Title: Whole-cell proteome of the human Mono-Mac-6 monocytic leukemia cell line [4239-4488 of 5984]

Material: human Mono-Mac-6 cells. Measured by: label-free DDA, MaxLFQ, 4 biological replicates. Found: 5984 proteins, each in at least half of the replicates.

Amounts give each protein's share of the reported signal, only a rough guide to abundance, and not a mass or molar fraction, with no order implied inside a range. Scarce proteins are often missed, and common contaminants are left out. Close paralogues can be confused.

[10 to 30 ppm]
ABCD1 ATP-binding cassette sub-family D member 1 [P33897]
ACP2 Lysosomal acid phosphatase [P11117]
AGO1 Protein argonaute-1 [Q9UL18]
AGPAT2 1-acyl-sn-glycerol-3-phosphate acyltransferase beta [O15120]
ALAS1 5-aminolevulinate synthase, non-specific, mitochondrial [P13196]
ALG11 GDP-Man:Man(3)GlcNAc(2)-PP-Dol alpha-1,2-mannosyltransferase [Q2TAA5]
ALG2 Alpha-1,3/1,6-mannosyltransferase ALG2 [Q9H553]
ALG6 Dolichyl pyrophosphate Man9GlcNAc2 alpha-1,3-glucosyltransferase [Q9Y672]
ANKRD28 Serine/threonine-protein phosphatase 6 regulatory ankyrin repeat subunit A [O15084]
APOE Apolipoprotein E [P02649]
ARFGAP3 ADP-ribosylation factor GTPase-activating protein 3 [Q9NP61]
ARHGAP18 Rho GTPase-activating protein 18 [Q8N392]
ARID4B AT-rich interactive domain-containing protein 4B [Q4LE39]
ARIH2 E3 ubiquitin-protein ligase ARIH2 [O95376]
ARL2 ADP-ribosylation factor-like protein 2 [P36404]
ARRB2 Beta-arrestin-2 [P32121]
ATE1 Arginyl-tRNA--protein transferase 1 [O95260]
ATG16L1 Autophagy-related protein 16-1 [Q676U5]
ATP11B Phospholipid-transporting ATPase IF [Q9Y2G3]
ATP2C1 Calcium-transporting ATPase type 2C member 1 [P98194]
AURKB Aurora kinase B [Q96GD4]
AVL9 Late secretory pathway protein AVL9 homolog [Q8NBF6]
BAG4 BAG family molecular chaperone regulator 4 [O95429]
BCKDK Branched-chain alpha-ketoacid dehydrogenase kinase [O14874]
BCS1L Mitochondrial chaperone BCS1 [Q9Y276]
BLOC1S2 Biogenesis of lysosome-related organelles complex 1 subunit 2 [Q6QNY1]
BLOC1S3 Biogenesis of lysosome-related organelles complex 1 subunit 3 [Q6QNY0]
BOLA3 BolA-like protein 3 [Q53S33]
BRAF Serine/threonine-protein kinase B-raf [P15056]
BRAP BRCA1-associated protein [Q7Z569]
C2orf49 Ashwin [Q9BVC5]
CACTIN Splicing factor Cactin [Q8WUQ7]
CARD8 Caspase recruitment domain-containing protein 8 [Q9Y2G2]
CARNMT1 Carnosine N-methyltransferase [Q8N4J0]
CBX8 Chromobox protein homolog 8 [Q9HC52]
CCDC134 Coiled-coil domain-containing protein 134 [Q9H6E4]
CCPG1 Cell cycle progression protein 1 [Q9ULG6]
CD180 CD180 antigen [Q99467]
CD55 Complement decay-accelerating factor [P08174]
CD59 CD59 glycoprotein [P13987]
CDC20 Cell division cycle protein 20 homolog [Q12834]
CEBPD CCAAT/enhancer-binding protein delta [P49716]
CENPV Centromere protein V [Q7Z7K6]
CEP250 Centrosome-associated protein CEP250 [Q9BV73]
CEP97 Centrosomal protein of 97 kDa [Q8IW35]
CHCHD7 Coiled-coil-helix-coiled-coil-helix domain-containing protein 7 [Q9BUK0]
CLP1 Polyribonucleotide 5'-hydroxyl-kinase Clp1 [Q92989]
CMC1 COX assembly mitochondrial protein homolog [Q7Z7K0]
CMTR1 Cap-specific mRNA (nucleoside-2'-O-)-methyltransferase 1 [Q8N1G2]
CNNM3 Metal transporter CNNM3 [Q8NE01]
COA3 Cytochrome c oxidase assembly factor 3 homolog, mitochondrial [Q9Y2R0]
COG1 Conserved oligomeric Golgi complex subunit 1 [Q8WTW3]
COQ7 NADPH-dependent 3-demethoxyubiquinone 3-hydroxylase, mitochondrial [Q99807]
COX7B Cytochrome c oxidase subunit 7B, mitochondrial [P24311]
CRYZL1 Quinone oxidoreductase-like protein 1 [O95825]
CTNND1 Catenin delta-1 [O60716]
CTTNBP2NL CTTNBP2 N-terminal-like protein [Q9P2B4]
CTU1 Cytoplasmic tRNA 2-thiolation protein 1 [Q7Z7A3]
CYB5R4 Cytochrome b5 reductase 4 [Q7L1T6]
DAXX Death domain-associated protein 6 [Q9UER7]
DCAF11 DDB1- and CUL4-associated factor 11 [Q8TEB1]
DCTD Deoxycytidylate deaminase [P32321]
DGAT1 Diacylglycerol O-acyltransferase 1 [O75907]
DHRS4 Dehydrogenase/reductase SDR family member 4 [Q9BTZ2]
DLGAP4 Disks large-associated protein 4 [Q9Y2H0]
DOK1 Docking protein 1 [Q99704]
DSN1 Kinetochore-associated protein DSN1 homolog [Q9H410]
DYSF Dysferlin [O75923]
EARS2 Nondiscriminating glutamyl-tRNA synthetase EARS2, mitochondrial [Q5JPH6]
ECD Protein ecdysoneless homolog [O95905]
EFR3A Protein EFR3 homolog A [Q14156]
EIF2AK4 eIF-2-alpha kinase GCN2 [Q9P2K8]
ELP4 Elongator complex protein 4 [Q96EB1]
EMC3 ER membrane protein complex subunit 3 [Q9P0I2]
EYA3 Protein phosphatase EYA3 [Q99504]
FAM20B Glycosaminoglycan xylosylkinase [O75063]
FAM234A Protein FAM234A [Q9H0X4]
FBXO30 F-box only protein 30 [Q8TB52]
FCGR1A/FCGR1BP High affinity immunoglobulin gamma Fc receptor I [P12314]
FCGR2A Low affinity immunoglobulin gamma Fc region receptor II-a [P12318]
FHIP2A FHF complex subunit HOOK interacting protein 2A [Q5W0V3]
FNBP4 Formin-binding protein 4 [Q8N3X1]
FOXJ3 Forkhead box protein J3 [Q9UPW0]
FOXK2 Forkhead box protein K2 [Q01167]
FOXP1 Forkhead box protein P1 [Q9H334]
GALNS N-acetylgalactosamine-6-sulfatase [P34059]
GBP4 Guanylate-binding protein 4 [Q96PP9]
GEMIN6 Gem-associated protein 6 [Q8WXD5]
GFM2 Ribosome-releasing factor 2, mitochondrial [Q969S9]
GGT1 Glutathione hydrolase 1 proenzyme [P19440]
GIPC1 PDZ domain-containing protein GIPC1 [O14908]
GNG10/DNAJC25 Guanine nucleotide-binding protein G(I)/G(S)/G(O) subunit gamma-10 [P50151]
GNPNAT1 Glucosamine 6-phosphate N-acetyltransferase [Q96EK6]
GOLGA7 Golgin subfamily A member 7 [Q7Z5G4]
GPALPP1 GPALPP motifs-containing protein 1 [Q8IXQ4]
GPCPD1 Glycerophosphocholine phosphodiesterase GPCPD1 [Q9NPB8]
GRAMD4 GRAM domain-containing protein 4 [Q6IC98]
HDDC3 Guanosine-3',5'-bis(diphosphate) 3'-pyrophosphohydrolase MESH1 [Q8N4P3]
HIGD2A HIG1 domain family member 2A, mitochondrial [Q9BW72]
HINT3 Adenosine 5'-monophosphoramidase HINT3 [Q9NQE9]
HLA-E HLA class I histocompatibility antigen, alpha chain E [P13747]
HOXA10 Homeobox protein Hox-A10 [P31260]
HSPA13 Heat shock 70 kDa protein 13 [P48723]
IAH1 Isoamyl acetate-hydrolyzing esterase 1 homolog [Q2TAA2]
INTS11 Integrator complex subunit 11 [Q5TA45]
ITPK1 Inositol-tetrakisphosphate 1-kinase [Q13572]
KDM4A Lysine-specific demethylase 4A [O75164]
KIF20A Kinesin-like protein KIF20A [O95235]
KIN DNA/RNA-binding protein KIN17 [O60870]
LCMT1 Leucine carboxyl methyltransferase 1 [Q9UIC8]
LIG4 DNA ligase 4 [P49917]
LPCAT3 Lysophospholipid acyltransferase 5 [Q6P1A2]
LPL Lipoprotein lipase [P06858]
LZTFL1 Leucine zipper transcription factor-like protein 1 [Q9NQ48]
MAP2K4 Dual specificity mitogen-activated protein kinase kinase 4 [P45985]
MAP2K7 Dual specificity mitogen-activated protein kinase kinase 7 [O14733]
MAP7 Ensconsin [Q14244]
MBD1 Methyl-CpG-binding domain protein 1 [Q9UIS9]
MECR Enoyl-[acyl-carrier-protein] reductase, mitochondrial [Q9BV79]
MED15 Mediator of RNA polymerase II transcription subunit 15 [Q96RN5]
MED17 Mediator of RNA polymerase II transcription subunit 17 [Q9NVC6]
MED24 Mediator of RNA polymerase II transcription subunit 24 [O75448]
MED28 Mediator of RNA polymerase II transcription subunit 28 [Q9H204]
MED4 Mediator of RNA polymerase II transcription subunit 4 [Q9NPJ6]
MED8 Mediator of RNA polymerase II transcription subunit 8 [Q96G25]
METTL16 RNA N(6)-adenosine-methyltransferase METTL16 [Q86W50]
METTL26 Methyltransferase-like 26 [Q96S19]
MFF Mitochondrial fission factor [Q9GZY8]
MGAT1 Alpha-1,3-mannosyl-glycoprotein 2-beta-N-acetylglucosaminyltransferase [P26572]
MICOS10 MICOS complex subunit MIC10 [Q5TGZ0]
MICU1 Calcium uptake protein 1, mitochondrial [Q9BPX6]
MID1IP1 Mid1-interacting protein 1 [Q9NPA3]
MITD1 MIT domain-containing protein 1 [Q8WV92]
MPHOSPH6 M-phase phosphoprotein 6 [Q99547]
MPV17 Mitochondrial inner membrane protein Mpv17 [P39210]
MRFAP1 MORF4 family-associated protein 1 [Q9Y605]
MRPL21 Large ribosomal subunit protein bL21m [Q7Z2W9]
MRPS10 Small ribosomal subunit protein uS10m [P82664]
MRPS11 Small ribosomal subunit protein uS11m [P82912]
MRPS14 Small ribosomal subunit protein uS14m [O60783]
MTG1 Mitochondrial ribosome-associated GTPase 1 [Q9BT17]
MTIF2 Translation initiation factor IF-2, mitochondrial [P46199]
MXRA7 Matrix-remodeling-associated protein 7 [P84157]
MYADM Myeloid-associated differentiation marker [Q96S97]
MZT1 Mitotic-spindle organizing protein 1 [Q08AG7]
MZT2A Mitotic-spindle organizing protein 2A [Q6P582]
NAA35 N-alpha-acetyltransferase 35, NatC auxiliary subunit [Q5VZE5]
NCS1 Neuronal calcium sensor 1 [P62166]
NFATC2IP NFATC2-interacting protein [Q8NCF5]
NFX1 Transcriptional repressor NF-X1 [Q12986]
NKTR NK-tumor recognition protein [P30414]
NMNAT1 Nicotinamide/nicotinic acid mononucleotide adenylyltransferase 1 [Q9HAN9]
NOCT Nocturnin [Q9UK39]
NQO1 NAD(P)H dehydrogenase [quinone] 1 [P15559]
OFD1 Centriole and centriolar satellite protein OFD1 [O75665]
PAG1 Phosphoprotein associated with glycosphingolipid-enriched microdomains 1 [Q9NWQ8]
PARP4 Protein mono-ADP-ribosyltransferase PARP4 [Q9UKK3]
PDP1 [Pyruvate dehydrogenase [acetyl-transferring]]-phosphatase 1, mitochondrial [Q9P0J1]
PEX16 Peroxisomal membrane protein PEX16 [Q9Y5Y5]
PGPEP1 Pyroglutamyl-peptidase 1 [Q9NXJ5]
PHACTR4 Phosphatase and actin regulator 4 [Q8IZ21]
PIGU GPI-anchor transamidase component PIGU [Q9H490]
PIK3CB Phosphatidylinositol 4,5-bisphosphate 3-kinase catalytic subunit beta isoform [P42338]
PIP4K2C Phosphatidylinositol 5-phosphate 4-kinase type-2 gamma [Q8TBX8]
POLG2 DNA polymerase subunit gamma-2 [Q9UHN1]
POLR3D DNA-directed RNA polymerase III subunit RPC4 [P05423]
PON2 Paraoxonase [G3XAK4]
POU2F1 POU domain, class 2, transcription factor 1 [P14859]
PPIL2 RING-type E3 ubiquitin-protein ligase PPIL2 [Q13356]
PPP1R11 E3 ubiquitin-protein ligase PPP1R11 [O60927]
PRKCI Protein kinase C iota type [P41743]
QTRT1 Queuine tRNA-ribosyltransferase catalytic subunit 1 [Q9BXR0]
RDH14 Retinol dehydrogenase 14 [Q9HBH5]
RELCH RAB11-binding protein RELCH [Q9P260]
RFX1 MHC class II regulatory factor RFX1 [P22670]
RFX5 DNA-binding protein RFX5 [P48382]
RGS18 Regulator of G-protein signaling 18 [Q9NS28]
RNF5 E3 ubiquitin-protein ligase RNF5 [Q99942]
RPP38 Ribonuclease P protein subunit p38 [P78345]
RRM2B Ribonucleoside-diphosphate reductase subunit M2 B [Q7LG56]
RSRC1 Serine/Arginine-related protein 53 [Q96IZ7]
RXRB Retinoic acid receptor RXR-beta [P28702]
SAP30 Histone deacetylase complex subunit SAP30 [O75446]
SASH1 SAM and SH3 domain-containing protein 1 [O94885]
SCYL2 SCY1-like protein 2 [Q6P3W7]
SELPLG P-selectin glycoprotein ligand 1 [Q14242]
SETDB1 Histone-lysine N-methyltransferase SETDB1 [Q15047]
SGF29 SAGA-associated factor 29 [Q96ES7]
SH3BP5L SH3 domain-binding protein 5-like [Q7L8J4]
SH3GLB2 Endophilin-B2 [Q9NR46]
SHQ1 Protein SHQ1 homolog [Q6PI26]
SIRPB1 Signal-regulatory protein beta-1 [O00241]
SKA1 SKA complex subunit 1 [Q96BD8]
SLC25A40 Mitochondrial glutathione transporter SLC25A40 [Q8TBP6]
SMIM12 Small integral membrane protein 12 [Q96EX1]
SMYD2 N-lysine methyltransferase SMYD2 [Q9NRG4]
SNIP1 Smad nuclear-interacting protein 1 [Q8TAD8]
SORL1 Sortilin-related receptor [Q92673]
SPAST Spastin [Q9UBP0]
SPNS1 Protein spinster homolog 1 [Q9H2V7]
SPPL2A Signal peptide peptidase-like 2A [Q8TCT8]
STAM2 Signal transducing adapter molecule 2 [O75886]
STARD7 StAR-related lipid transfer protein 7, mitochondrial [Q9NQZ5]
STAT5B Signal transducer and activator of transcription 5B [P51692]
TBC1D24 TBC1 domain family member 24 [Q9ULP9]
TGFB1 Transforming growth factor beta-1 proprotein [P01137]
TMED1 Transmembrane emp24 domain-containing protein 1 [Q13445]
TMEM128 Transmembrane protein 128 [Q5BJH2]
TMEM131 Transmembrane protein 131 [Q92545]
TMEM209 Transmembrane protein 209 [Q96SK2]
TMPPE Transmembrane protein with metallophosphoesterase domain [Q6ZT21]
TRAPPC10 Trafficking protein particle complex subunit 10 [P48553]
TRAPPC4 Trafficking protein particle complex subunit 4 [Q9Y296]
TRAPPC6B Trafficking protein particle complex subunit 6B [Q86SZ2]
TRAPPC9 Trafficking protein particle complex subunit 9 [Q96Q05]
TRMT11 tRNA (guanine(10)-N(2))-methyltransferase TRMT11 [Q7Z4G4]
TRPM2 Transient receptor potential cation channel subfamily M member 2 [O94759]
TSSC4 U5 small nuclear ribonucleoprotein TSSC4 [Q9Y5U2]
TTC5 Tetratricopeptide repeat protein 5 [Q8N0Z6]
TTF2 Transcription termination factor 2 [Q9UNY4]
TUT1 Speckle targeted PIP5K1A-regulated poly(A) polymerase [Q9H6E5]
UBL7 Ubiquitin-like protein 7 [Q96S82]
UHRF2 E3 ubiquitin-protein ligase UHRF2 [Q96PU4]
UQCC1 Ubiquinol-cytochrome c reductase complex assembly factor 1 [Q9NVA1]
USP13 Ubiquitin carboxyl-terminal hydrolase 13 [Q92995]
VPS53 Vacuolar protein sorting-associated protein 53 homolog [Q5VIR6]
VRK3 Serine/threonine-protein kinase VRK3 [Q8IV63]
VTI1A Vesicle transport through interaction with t-SNAREs homolog 1A [Q96AJ9]
WDR7 WD repeat-containing protein 7 [Q9Y4E6]
WDSUB1 WD repeat, SAM and U-box domain-containing protein 1 [Q8N9V3]
XXYLT1 Xyloside xylosyltransferase 1 [Q8NBI6]
YES1 Tyrosine-protein kinase Yes [P07947]
YRDC Threonylcarbamoyl-AMP synthase [Q86U90]
ZCCHC17 Zinc finger CCHC domain-containing protein 17 [Q9NP64]
ZFAND1 AN1-type zinc finger protein 1 [Q8TCF1]
ZNF106 Zinc finger protein 106 [Q9H2Y7]
ZNF280C Zinc finger protein 280C [Q8ND82]
ZNF318 Zinc finger protein 318 [Q5VUA4]
ZNF521 Zinc finger protein 521 [Q96K83]

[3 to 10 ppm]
BDH2 Dehydrogenase/reductase SDR family member 6 [Q9BUT1]
CASC3 Protein CASC3 [O15234]
CSNK1G2 Casein kinase I isoform gamma-2 [P78368]
DOLPP1 Dolichyldiphosphatase 1 [Q86YN1]
KCTD12 BTB/POZ domain-containing protein KCTD12 [Q96CX2]
PDCD2 Programmed cell death protein 2 [Q16342]
PDPR Pyruvate dehydrogenase phosphatase regulatory subunit, mitochondrial [Q8NCN5]
RB1CC1 RB1-inducible coiled-coil protein 1 [Q8TDY2]
RBM15B Putative RNA-binding protein 15B [Q8NDT2]
TLR9 Toll-like receptor 9 [Q9NR96]
UBE2H Ubiquitin-conjugating enzyme E2 H [P62256]